C4B63_49g71 Flagellar attachment zone protein 1 conserved domain-containing protein in Trypanosoma cruzi [A0A2V2V4Z1]

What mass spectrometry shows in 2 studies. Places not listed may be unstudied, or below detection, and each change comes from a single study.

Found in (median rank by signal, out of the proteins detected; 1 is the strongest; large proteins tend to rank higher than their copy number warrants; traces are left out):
• cultured cells (Trypanosoma cruzi with Rattus norvegicus); rank 990 of 3100 (1 study)
• cultured cells; rank 1300 of 3200 (1 study)
• trypomastigotes; rank 1500 of 2300 (1 study)

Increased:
• metacyclic trypomastigotes vs epimastigotes — Trypanosoma cruzi Sylvio X10 metacyclic trypomastigotes purified from culture vs Trypanosoma cruzi Sylvio X10 epimastigotes from axenic culture — 2.4× (n=4)
• cell-derived trypomastigotes vs epimastigotes — Trypanosoma cruzi Sylvio X10 cell culture-derived trypomastigotes from infected H9-C2 cardiomyocyte cultures vs Trypanosoma cruzi Sylvio X10 epimastigotes from axenic culture — 1.3× (n=4)